Title: CCT-beta (CCT2), Oryctolagus cuniculus

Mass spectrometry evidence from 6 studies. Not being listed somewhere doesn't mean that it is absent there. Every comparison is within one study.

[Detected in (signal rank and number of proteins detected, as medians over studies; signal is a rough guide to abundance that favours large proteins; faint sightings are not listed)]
seminal plasma; #52 of 460 (1 study)
heart left ventricle; #340 of 4300 (1 study)
liver; #300 of 800 (3 studies, 290 to 480)
liver (Oryctolagus cuniculus with Rabbit haemorrhagic disease virus); #460 of 1200 (1 study)

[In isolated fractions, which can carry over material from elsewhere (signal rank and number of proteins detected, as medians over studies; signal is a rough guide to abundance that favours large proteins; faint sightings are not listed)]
brain, extracellular vesicles; #46 of 1600 (1 study)
sperm, membranes; #47 of 680 (1 study)